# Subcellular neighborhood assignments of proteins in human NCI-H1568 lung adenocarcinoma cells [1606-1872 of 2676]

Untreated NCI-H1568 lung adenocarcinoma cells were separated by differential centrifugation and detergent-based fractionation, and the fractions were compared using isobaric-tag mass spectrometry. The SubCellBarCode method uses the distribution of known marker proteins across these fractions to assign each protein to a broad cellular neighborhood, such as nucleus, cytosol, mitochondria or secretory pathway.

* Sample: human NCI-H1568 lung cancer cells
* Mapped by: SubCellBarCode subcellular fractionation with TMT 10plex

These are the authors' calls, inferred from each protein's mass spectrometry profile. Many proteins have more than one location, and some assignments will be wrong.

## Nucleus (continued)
gene,protein id,protein name,note
MPHOSPH8,Q99549,M-phase phosphoprotein 8,
MPLKIP,Q8TAP9,M-phase-specific PLK1-interacting protein,
MRE11,P49959,Double-strand break repair protein MRE11,
MRFAP1,Q9Y605,MORF4 family-associated protein 1,
MRGBP,Q9NV56,MRG/MORF4L-binding protein,
MRNIP,Q6NTE8,MRN complex-interacting protein,
MROH8,Q9H579,Protein MROH8,
MRRF,Q96E11,"Ribosome-recycling factor, mitochondrial",annotated in UniProt as mitochondrion
MRTO4,Q9UKD2,mRNA turnover protein 4 homolog,
MSANTD2,Q6P1R3,Myb/SANT-like DNA-binding domain-containing protein 2,
MSANTD4,Q8NCY6,Myb/SANT-like DNA-binding domain-containing protein 4,
MSH2,P43246,DNA mismatch repair protein Msh2,
MSH3,P20585,DNA mismatch repair protein Msh3,
MSH6,P52701,DNA mismatch repair protein Msh6,
MSI2,Q96DH6,RNA-binding protein Musashi homolog 2,annotated in UniProt as cytoplasm
MSL2,Q9HCI7,E3 ubiquitin-protein ligase MSL2,
MTFMT,Q96DP5,"Methionyl-tRNA formyltransferase, mitochondrial",annotated in UniProt as mitochondrion
MTHFD1L,Q6UB35,"Monofunctional C1-tetrahydrofolate synthase, mitochondrial",annotated in UniProt as mitochondrion
MTHFD2,P13995,"Bifunctional methylenetetrahydrofolate dehydrogenase/cyclohydrolase, mitochondrial",annotated in UniProt as mitochondrion
MTHFD2L,Q9H903,"Bifunctional methylenetetrahydrofolate dehydrogenase/cyclohydrolase 2, mitochondrial",annotated in UniProt as mitochondrion
MTIF2,P46199,"Translation initiation factor IF-2, mitochondrial",annotated in UniProt as mitochondrion
MTIF3,Q9H2K0,"Translation initiation factor IF-3, mitochondrial",annotated in UniProt as mitochondrion
MTRF1,O75570,"Peptide chain release factor 1, mitochondrial",annotated in UniProt as mitochondrion
MTRF1L,Q9UGC7,"Peptide chain release factor 1-like, mitochondrial",annotated in UniProt as mitochondrion
MUC16,Q8WXI7,Mucin-16,annotated in UniProt as cell membrane and secreted
MUT,A0A024RD82,"Methylmalonyl-CoA mutase, mitochondrial",
MUTYH,Q9UIF7,Adenine DNA glycosylase,
MVP,Q14764,Major vault protein,
MXRA5,Q9NR99,Matrix-remodeling-associated protein 5,annotated in UniProt as secreted
MYBBP1A,Q9BQG0,Myb-binding protein 1A,
MYBL2,P10244,Myb-related protein B,
MYC,P01106,Myc proto-oncogene protein,
MYDGF,Q969H8,Myeloid-derived growth factor,annotated in UniProt as secreted and endoplasmic reticulum
MYNN,Q9NPC7,Myoneurin,
MYSM1,Q5VVJ2,Deubiquitinase MYSM1,
N4BP2L2,Q92802,NEDD4-binding protein 2-like 2,
NAB1,Q13506,NGFI-A-binding protein 1,
NAB2,Q15742,NGFI-A-binding protein 2,
NABP2,Q9BQ15,SOSS complex subunit B1,
NACC1,Q96RE7,Nucleus accumbens-associated protein 1,
NADK2,Q4G0N4,"NAD kinase 2, mitochondrial",annotated in UniProt as mitochondrion
NAF1,Q96HR8,H/ACA ribonucleoprotein complex non-core subunit NAF1,
NAGA,P17050,Alpha-N-acetylgalactosaminidase,annotated in UniProt as lysosome
NAGLU,P54802,Alpha-N-acetylglucosaminidase,annotated in UniProt as lysosome
NARS2,Q96I59,Asparaginyl-tRNA synthetase,annotated in UniProt as mitochondrion
NASP,P49321,Nuclear autoantigenic sperm protein,
NAT10,Q9H0A0,RNA cytidine acetyltransferase,
NBN,O60934,Nibrin,
NCBP2L,A6PVI3,Nuclear cap-binding protein subunit 2-like,
NCBP3,Q53F19,Nuclear cap-binding protein subunit 3,
NCL,P19338,Nucleolin,
NCOA1,Q15788,Nuclear receptor coactivator 1,
NCOA2,Q15596,Nuclear receptor coactivator 2,
NCOA3,Q9Y6Q9,Nuclear receptor coactivator 3,
NCOA5,Q9HCD5,Nuclear receptor coactivator 5,
NCOA6,Q14686,Nuclear receptor coactivator 6,
NCOR1,O75376,Nuclear receptor corepressor 1,
NCOR2,Q9Y618,Nuclear receptor corepressor 2,
NDUFAF5,Q5TEU4,"Arginine-hydroxylase NDUFAF5, mitochondrial",annotated in UniProt as mitochondrion
NEIL1,Q96FI4,Endonuclease 8-like 1,
NELFA,Q9H3P2,Negative elongation factor A,
NELFE,P18615,Negative elongation factor E,
NENF,Q9UMX5,Neudesin,annotated in UniProt as secreted and extracellular space
NEU1,Q99519,Sialidase-1,annotated in UniProt as lysosome and cell membrane
NFATC2IP,Q8NCF5,NFATC2-interacting protein,
NFIA,Q12857,Nuclear factor 1 A-type,
NFIB,O00712,Nuclear factor 1 B-type,
NFIC,P08651,Nuclear factor 1 C-type,
NFIL3,Q16649,Nuclear factor interleukin-3-regulated protein,
NFRKB,Q6P4R8,Nuclear factor related to kappa-B-binding protein,
NFS1,Q9Y697,Cysteine desulfurase,
NFYA,P23511,Nuclear transcription factor Y subunit alpha,
NFYC,Q13952,Nuclear transcription factor Y subunit gamma,
NGDN,Q8NEJ9,Neuroguidin,
NHLRC3,Q5JS37,NHL repeat-containing protein 3,annotated in UniProt as secreted
NIFK,Q9BYG3,MKI67 FHA domain-interacting nucleolar phosphoprotein,
NINL,Q9Y2I6,Ninein-like protein,annotated in UniProt as cytoplasm and cytoskeleton
NIPBL,Q6KC79,Nipped-B-like protein,
NIPSNAP1,Q9BPW8,Protein NipSnap homolog 1,annotated in UniProt as mitochondrion
NIPSNAP2,O75323,Protein NipSnap homolog 2,annotated in UniProt as mitochondrion
NIPSNAP3A,Q9UFN0,Protein NipSnap homolog 3A,annotated in UniProt as cytoplasm and cytosol
NKAPD1,Q6ZUT1,Uncharacterized protein NKAPD1,
NKRF,O15226,NF-kappa-B-repressing factor,
NKTR,P30414,NK-tumor recognition protein,annotated in UniProt as cell membrane
NME6,O75414,Nucleoside diphosphate kinase 6,
NMNAT1,Q9HAN9,Nicotinamide/nicotinic acid mononucleotide adenylyltransferase 1,
NOC2L,Q9Y3T9,Nucleolar complex protein 2 homolog,
NOC3L,Q8WTT2,Nucleolar complex protein 3 homolog,
NOC4L,Q9BVI4,Nucleolar complex protein 4 homolog,
NOL10,Q9BSC4,Nucleolar protein 10,
NOL4,O94818,Nucleolar protein 4,
NOL6,Q9H6R4,Nucleolar protein 6,
NOL7,Q9UMY1,U3 small nucleolar RNA-associated protein NOL7,
NOL8,Q76FK4,Nucleolar protein 8,
NOL9,Q5SY16,Polynucleotide 5'-hydroxyl-kinase NOL9,
NONO,Q15233,Non-POU domain-containing octamer-binding protein,
NOP10,Q9NPE3,H/ACA ribonucleoprotein complex subunit 3,
NOP14,P78316,Nucleolar protein 14,
NOP2,P46087,28S rRNA (cytosine(4447)-C(5))-methyltransferase,
NOP53,Q9NZM5,Ribosome biogenesis protein NOP53,
NOP56,O00567,Nucleolar protein 56,
NOP58,Q9Y2X3,Nucleolar protein 58,
NOSIP,Q9Y314,Nitric oxide synthase-interacting protein,
NPM1,P06748,Nucleophosmin,
NPTX1,Q15818,Neuronal pentraxin-1,annotated in UniProt as secreted and cytoplasmic vesicle
NPTXR,O95502,Neuronal pentraxin receptor,annotated in UniProt as membrane
NR1D2,Q14995,Nuclear receptor subfamily 1 group D member 2,
NRDE2,Q9H7Z3,Nuclear exosome regulator NRDE2,
NRF1,Q16656,Nuclear respiratory factor 1,
NSA2,O95478,Ribosome biogenesis protein NSA2 homolog,
NSD1,Q96L73,"Histone-lysine N-methyltransferase, H3 lysine-36 specific",
NSL1,Q96IY1,Kinetochore-associated protein NSL1 homolog,
NSMCE2,Q96MF7,E3 SUMO-protein ligase NSE2,
NSRP1,Q9H0G5,Nuclear speckle splicing regulatory protein 1,
NSUN2,Q08J23,RNA cytosine C(5)-methyltransferase NSUN2,
NT5DC2,Q9H857,5'-nucleotidase domain-containing protein 2,annotated in UniProt as cytoplasm
NT5DC3,Q86UY8,5'-nucleotidase domain-containing protein 3,
NTHL1,P78549,Endonuclease III-like protein 1,
NUCB1,Q02818,Nucleobindin-1,annotated in UniProt as Golgi and cytoplasm
NUCB2,P80303,Nucleobindin-2,
NUCKS1,Q9H1E3,Nuclear ubiquitous casein and cyclin-dependent kinase substrate 1,
NUDT19,A8MXV4,Acyl-coenzyme A diphosphatase NUDT19,annotated in UniProt as peroxisome
NUDT21,O43809,Cleavage and polyadenylation specificity factor subunit 5,
NUDT6,P53370,Nucleoside diphosphate-linked moiety X motif 6,
NUDT8,Q8WV74,Mitochondrial coenzyme A diphosphatase NUDT8,annotated in UniProt as mitochondrion
NUFIP1,Q9UHK0,FMR1-interacting protein NUFIP1,
NUFIP2,Q7Z417,FMR1-interacting protein NUFIP2,
NUMA1,Q14980,Nuclear mitotic apparatus protein 1,
NUP214,P35658,Nuclear pore complex protein Nup214,
NUP35,Q8NFH5,Nucleoporin NUP35,
NUP50,Q9UKX7,Nuclear pore complex protein Nup50,
NUP88,Q99567,Nuclear pore complex protein Nup88,
NVL,O15381,Nuclear valosin-containing protein-like,
NXT1,Q9UKK6,NTF2-related export protein 1,
OASL,Q15646,2'-5'-oligoadenylate synthase-like protein,
OAT,P04181,"Ornithine aminotransferase, mitochondrial",annotated in UniProt as mitochondrion
OGDHL,Q9ULD0,"2-oxoglutarate dehydrogenase-like, mitochondrial",annotated in UniProt as mitochondrion
OGFOD1,Q8N543,Prolyl 3-hydroxylase OGFOD1,
OGG1,O15527,N-glycosylase/DNA lyase,
OR4K3,Q96R72,Olfactory receptor 4K3,annotated in UniProt as cell membrane
ORC2,Q13416,Origin recognition complex subunit 2,
ORC3,Q9UBD5,Origin recognition complex subunit 3,
ORC4,O43929,Origin recognition complex subunit 4,
ORC6,Q9Y5N6,Origin recognition complex subunit 6,
OSER1,Q9NX31,Oxidative stress-responsive serine-rich protein 1,
OSGEP,Q9NPF4,tRNA N6-adenosine threonylcarbamoyltransferase,
OSGEPL1,Q9H4B0,"tRNA N6-adenosine threonylcarbamoyltransferase, mitochondrial",annotated in UniProt as mitochondrion
OTUD5,Q96G74,OTU domain-containing protein 5,
OTX1,P32242,Homeobox protein OTX1,
OVOL2,Q9BRP0,Transcription factor Ovo-like 2,
OXCT1,P55809,"Succinyl-CoA:3-ketoacid coenzyme A transferase 1, mitochondrial",annotated in UniProt as mitochondrion
OXNAD1,Q96HP4,Oxidoreductase NAD-binding domain-containing protein 1,
OXSM,Q9NWU1,"3-oxoacyl-[acyl-carrier-protein] synthase, mitochondrial",annotated in UniProt as mitochondrion
P3H1,Q32P28,Prolyl 3-hydroxylase 1,annotated in UniProt as endoplasmic reticulum and secreted
P3H2,Q8IVL5,Prolyl 3-hydroxylase 2,annotated in UniProt as endoplasmic reticulum and sarcoplasmic reticulum
P3H3,Q8IVL6,Prolyl 3-hydroxylase 3,annotated in UniProt as endoplasmic reticulum
P3H4,Q92791,Endoplasmic reticulum protein SC65,annotated in UniProt as endoplasmic reticulum
P4HA1,P13674,Prolyl 4-hydroxylase subunit alpha-1,annotated in UniProt as endoplasmic reticulum
P4HA2,O15460,Prolyl 4-hydroxylase subunit alpha-2,annotated in UniProt as endoplasmic reticulum
P4HB,P07237,Protein disulfide-isomerase,annotated in UniProt as endoplasmic reticulum and melanosome
P4HTM,Q9NXG6,Transmembrane prolyl 4-hydroxylase,annotated in UniProt as endoplasmic reticulum
PABPC1,P11940,Polyadenylate-binding protein 1,
PABPC1L,Q4VXU2,Polyadenylate-binding protein 1-like,annotated in UniProt as cytoplasm
PABPC4,Q13310,Polyadenylate-binding protein 4,annotated in UniProt as cytoplasm
PAF1,Q8N7H5,RNA polymerase II-associated factor 1 homolog,
PALB2,Q86YC2,Partner and localizer of BRCA2,
PAPOLA,P51003,Poly(A) polymerase alpha,
PAPOLG,Q9BWT3,Poly(A) polymerase gamma,
PAPSS1,O43252,Bifunctional 3'-phosphoadenosine 5'-phosphosulfate synthase 1,
PARN,O95453,Poly(A)-specific ribonuclease PARN,
PARP1,P09874,Poly [ADP-ribose] polymerase 1,
PARP4,Q9UKK3,Protein mono-ADP-ribosyltransferase PARP4,
PARS2,Q7L3T8,"Probable proline--tRNA ligase, mitochondrial",annotated in UniProt as mitochondrion
PAX9,P55771,Paired box protein Pax-9,
PAXBP1,Q9Y5B6,PAX3- and PAX7-binding protein 1,
PAXIP1,Q6ZW49,PAX-interacting protein 1,
PBRM1,Q86U86,Protein polybromo-1,
PBX1,P40424,Pre-B-cell leukemia transcription factor 1,
PBX2,P40425,Pre-B-cell leukemia transcription factor 2,
PBX3,P40426,Pre-B-cell leukemia transcription factor 3,
PC,P11498,"Pyruvate carboxylase, mitochondrial",annotated in UniProt as mitochondrion
PCCA,P05165,"Propionyl-CoA carboxylase alpha chain, mitochondrial",annotated in UniProt as mitochondrion
PCDHA4,Q9UN74,Protocadherin alpha-4,annotated in UniProt as cell membrane
PCF11,O94913,Pre-mRNA cleavage complex 2 protein Pcf11,
PCGF1,Q9BSM1,Polycomb group RING finger protein 1,
PCGF2,P35227,Polycomb group RING finger protein 2,
PCGF5,Q86SE9,Polycomb group RING finger protein 5,
PCIF1,Q9H4Z3,mRNA (2'-O-methyladenosine-N(6)-)-methyltransferase,
PCK2,Q16822,"Phosphoenolpyruvate carboxykinase [GTP], mitochondrial",annotated in UniProt as mitochondrion
PCNP,Q8WW12,PEST proteolytic signal-containing nuclear protein,
PDCD11,Q14690,Protein RRP5 homolog,
PDCD7,Q8N8D1,Programmed cell death protein 7,
PDE7A,Q13946,"High affinity 3',5'-cyclic-AMP phosphodiesterase 7A",annotated in UniProt as cytoplasm and cytosol
PDGFA,P04085,Platelet-derived growth factor subunit A,annotated in UniProt as secreted
PDGFRL,Q15198,Platelet-derived growth factor receptor-like protein,annotated in UniProt as secreted
PDIA3,P30101,Protein disulfide-isomerase A3,annotated in UniProt as endoplasmic reticulum and melanosome
PDIA4,P13667,Protein disulfide-isomerase A4,annotated in UniProt as endoplasmic reticulum and melanosome
PDIA5,Q14554,Protein disulfide-isomerase A5,annotated in UniProt as endoplasmic reticulum
PDIA6,Q15084,Protein disulfide-isomerase A6,annotated in UniProt as endoplasmic reticulum and cell membrane
PDLIM7,Q9NR12,PDZ and LIM domain protein 7,annotated in UniProt as cytoplasm and cytoskeleton
PDP1,Q9P0J1,"[Pyruvate dehydrogenase [acetyl-transferring]]-phosphatase 1, mitochondrial",annotated in UniProt as mitochondrion
PDPR,Q8NCN5,"Pyruvate dehydrogenase phosphatase regulatory subunit, mitochondrial",annotated in UniProt as mitochondrion
PDS5B,Q9NTI5,Sister chromatid cohesion protein PDS5 homolog B,
PECR,Q9BY49,Peroxisomal trans-2-enoyl-CoA reductase,annotated in UniProt as peroxisome
PELP1,Q8IZL8,"Proline-, glutamic acid- and leucine-rich protein 1",
PFKFB3,Q16875,"6-phosphofructo-2-kinase/fructose-2,6-bisphosphatase 3",
PHAX,Q9H814,Phosphorylated adapter RNA export protein,
PHC1,P78364,Polyhomeotic-like protein 1,
PHF1,O43189,PHD finger protein 1,
PHF10,Q8WUB8,PHD finger protein 10,
PHF11,Q9UIL8,PHD finger protein 11,
PHF12,Q96QT6,PHD finger protein 12,
PHF2,O75151,Lysine-specific demethylase PHF2,
PHF20,Q9BVI0,PHD finger protein 20,
PHF20L1,A8MW92,PHD finger protein 20-like protein 1,
PHF21A,Q96BD5,PHD finger protein 21A,
PHF23,Q9BUL5,PHD finger protein 23,
PHF3,Q92576,PHD finger protein 3,
PHLDA2,Q53GA4,Pleckstrin homology-like domain family A member 2,annotated in UniProt as cytoplasm and membrane
PIAS2,O75928,E3 SUMO-protein ligase PIAS2,
PIAS4,Q8N2W9,E3 SUMO-protein ligase PIAS4,
PIP5K1C,O60331,Phosphatidylinositol 4-phosphate 5-kinase type-1 gamma,
PITRM1,Q5JRX3,"Presequence protease, mitochondrial",annotated in UniProt as mitochondrion
PKNOX1,P55347,Homeobox protein PKNOX1,
PLA2G15,Q8NCC3,Lysosomal phospholipase A and acyltransferase,annotated in UniProt as lysosome and secreted
PLBD1,Q6P4A8,Phospholipase B-like 1,annotated in UniProt as lysosome
PLBD2,Q8NHP8,Putative phospholipase B-like 2,annotated in UniProt as lysosome
PLCH1,Q4KWH8,"1-phosphatidylinositol 4,5-bisphosphate phosphodiesterase eta-1",annotated in UniProt as cytoplasm and membrane
PLD3,Q8IV08,5'-3' exonuclease PLD3,annotated in UniProt as endoplasmic reticulum and lysosome
PLOD1,Q02809,"Procollagen-lysine,2-oxoglutarate 5-dioxygenase 1",annotated in UniProt as rough endoplasmic reticulum membrane
PLOD2,O00469,"Procollagen-lysine,2-oxoglutarate 5-dioxygenase 2",annotated in UniProt as rough endoplasmic reticulum membrane
PLRG1,O43660,Pleiotropic regulator 1,
PMF1,Q6P1K2,Polyamine-modulated factor 1,
PML,P29590,Protein PML,
PMPCA,Q10713,Mitochondrial-processing peptidase subunit alpha,annotated in UniProt as mitochondrion
PMPCB,O75439,Mitochondrial-processing peptidase subunit beta,annotated in UniProt as mitochondrion
PNISR,Q8TF01,Arginine/serine-rich protein PNISR,
PNKP,Q96T60,Bifunctional polynucleotide phosphatase/kinase,
PNN,Q9H307,Pinin,
PNPT1,Q8TCS8,"Polyribonucleotide nucleotidyltransferase 1, mitochondrial",annotated in UniProt as cytoplasm and mitochondrion
POFUT1,Q9H488,GDP-fucose protein O-fucosyltransferase 1,annotated in UniProt as endoplasmic reticulum
POGK,Q9P215,Pogo transposable element with KRAB domain,
POGLUT1,Q8NBL1,Protein O-glucosyltransferase 1,annotated in UniProt as endoplasmic reticulum
POGZ,Q7Z3K3,Pogo transposable element with ZNF domain,
POLA1,P09884,DNA polymerase alpha catalytic subunit,
POLB,P06746,DNA polymerase beta,
POLD1,P28340,DNA polymerase delta catalytic subunit,
POLD2,P49005,DNA polymerase delta subunit 2,
POLD3,Q15054,DNA polymerase delta subunit 3,
POLD4,Q9HCU8,DNA polymerase delta subunit 4,
POLDIP2,Q9Y2S7,Polymerase delta-interacting protein 2,
POLE3,Q9NRF9,DNA polymerase epsilon subunit 3,
POLE4,Q9NR33,DNA polymerase epsilon subunit 4,
POLG,P54098,DNA polymerase subunit gamma-1,annotated in UniProt as mitochondrion
POLG2,Q9UHN1,DNA polymerase subunit gamma-2,annotated in UniProt as mitochondrion
POLK,Q9UBT6,DNA polymerase kappa,
POLR1A,O95602,DNA-directed RNA polymerase I subunit RPA1,
POLR1B,Q9H9Y6,DNA-directed RNA polymerase I subunit RPA2,
POLR1D,P0DPB6,DNA-directed RNA polymerases I and III subunit RPAC2,
POLR1E,Q9GZS1,DNA-directed RNA polymerase I subunit RPA49,
POLR2A,P24928,DNA-directed RNA polymerase II subunit RPB1,
POLR2D,O15514,DNA-directed RNA polymerase II subunit RPB4,
POLR2G,P62487,DNA-directed RNA polymerase II subunit RPB7,
POLR3F,Q9H1D9,DNA-directed RNA polymerase III subunit RPC6,
POLR3G,O15318,DNA-directed RNA polymerase III subunit RPC7,
POP1,Q99575,Ribonucleases P/MRP protein subunit POP1,
POP4,O95707,Ribonuclease P protein subunit p29,